## pmm4 (phosphohexomutase (phosphoglucomutase / phosphomannomutase), Haloferax volcanii

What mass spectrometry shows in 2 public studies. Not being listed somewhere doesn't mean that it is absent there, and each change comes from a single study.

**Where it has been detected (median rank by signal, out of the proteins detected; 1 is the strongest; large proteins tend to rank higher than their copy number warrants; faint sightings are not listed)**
• cultured cells; no. 260 of 2200 (1 study)

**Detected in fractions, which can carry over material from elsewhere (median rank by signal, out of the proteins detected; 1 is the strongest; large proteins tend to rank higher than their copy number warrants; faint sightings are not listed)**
• cultured cells, soluble fraction; no. 350 of 2200 (1 study)
• cultured cells, membranes; no. 570 of 2200 (1 study)